# PF3D7_1231400 Amino acid transporter, putative, Plasmodium falciparum [Q8I5A6]

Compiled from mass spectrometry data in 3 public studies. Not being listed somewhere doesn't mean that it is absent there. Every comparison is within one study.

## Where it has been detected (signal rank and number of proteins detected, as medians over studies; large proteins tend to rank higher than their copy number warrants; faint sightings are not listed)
cultured cells  #2500 of 4100 (1 study)
gametocytes  #3100 of 4700 (1 study)

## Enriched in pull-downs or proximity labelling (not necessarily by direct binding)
streptavidin pull-downs from Plasmodium falciparum 3D7 blood-stage parasites expressing 2xFKBP-PfVAP and FRB-miniTurbo; rapalog-induced miniTurbo recruitment to PfVAP vs no rapalog: 2.7-fold (n=3)
streptavidin pull-downs from Plasmodium falciparum PfPhIL1-BirA-GFP blood-stage parasites vs streptavidin pull-downs from Plasmodium falciparum 3D7 blood-stage parasites; PhIL1-BirA-GFP with biotin vs wild-type 3D7 with biotin: 5.3-fold (n=2)